ssd1 (Succinate-semialdehyde dehydrogenase [NADP(+)] 1), Schizosaccharomyces pombe

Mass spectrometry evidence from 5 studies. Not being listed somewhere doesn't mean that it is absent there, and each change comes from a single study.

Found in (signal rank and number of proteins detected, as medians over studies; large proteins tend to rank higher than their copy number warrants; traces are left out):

cultured cells [no. 930 of 2400 (3 studies, 620 to 1100)]

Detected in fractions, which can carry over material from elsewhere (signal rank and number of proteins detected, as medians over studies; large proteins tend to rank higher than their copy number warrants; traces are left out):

cultured cells, culture medium [no. 710 of 2800 (1 study)]

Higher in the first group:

thiamine (3 h, slp1 repression) vs no thiamine (3 h), in fission yeast p41-nmt1:slp1 cells grown in EMM: 1.5-fold (n=4)
phosphate-free medium for 4 h vs before starvation, in Schizosaccharomyces pombe whole-cell lysates: 1.6-fold
phosphate-free medium for 8 h vs before starvation, in Schizosaccharomyces pombe whole-cell lysates: 2.2-fold
phosphate-free medium for 12 h vs before starvation, in Schizosaccharomyces pombe whole-cell lysates: 2.7-fold
phosphate-free medium for 24 h vs before starvation, in Schizosaccharomyces pombe whole-cell lysates: 3.4-fold